# CRP family transcriptional regulator with cAMP-binding domain (BT_4338) in Bacteroides thetaiotaomicron

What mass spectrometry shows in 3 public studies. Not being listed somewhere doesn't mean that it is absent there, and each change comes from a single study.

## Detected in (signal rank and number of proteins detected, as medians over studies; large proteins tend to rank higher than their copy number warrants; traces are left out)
• cultured cells [no. 900 of 2000 (3 studies, 740 to 950)]
• cultured cells (Bacteroides thetaiotaomicron with Agathobacter rectalis) [no. 930 of 2000 (1 study)]

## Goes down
• rokA (glucokinase) deletion vs wild type [whole cells of Bacteroides thetaiotaomicron VPI-5482]: 1.6× (n=5)
• rokA deletion in ppGpp0 background vs ppGpp0 alone [whole cells of Bacteroides thetaiotaomicron VPI-5482]: 1.6× (n=6)